Pdcd4, Programmed cell death protein 4, Mesocricetus auratus

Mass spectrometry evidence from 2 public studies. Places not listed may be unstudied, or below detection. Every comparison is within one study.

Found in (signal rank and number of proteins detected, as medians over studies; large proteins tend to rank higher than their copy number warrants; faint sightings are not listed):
BHK-21 cells | no. 820 of 7000 (1 study)
inferior colliculus | no. 2800 of 5000 (1 study)

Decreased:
4 °C cold exposure vs 37 °C, in hamster BHK-21 fibroblast cells: 1.6x (n=4)